Sus scrofa L-serine ammonia-lyase (SRR) [A0A287B5K7]

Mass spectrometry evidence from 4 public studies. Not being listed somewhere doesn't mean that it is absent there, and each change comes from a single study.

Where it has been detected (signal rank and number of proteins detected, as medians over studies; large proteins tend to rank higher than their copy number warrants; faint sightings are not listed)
pituitary gland | no. 1900 of 6400 (1 study)
sperm | no. 870 of 1300 (1 study)
granulosa cells | no. 2000 of 3100 (1 study)
pancreas | no. 4200 of 6000 (1 study)